Triticum aestivum LOC123122578 (PB1 domain-containing protein)

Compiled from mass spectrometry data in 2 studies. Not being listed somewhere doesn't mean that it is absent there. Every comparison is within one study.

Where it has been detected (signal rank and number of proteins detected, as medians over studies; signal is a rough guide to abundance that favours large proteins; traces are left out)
- leaf  #2500 of 4100 (1 study)
- root  #3100 of 6100 (1 study)

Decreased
- drought (20% PEG-6000, 8 days) vs control — leaves of hydroponically grown wheat seedlings (cultivar Leningradskaya 6) — 1.3× (n=3)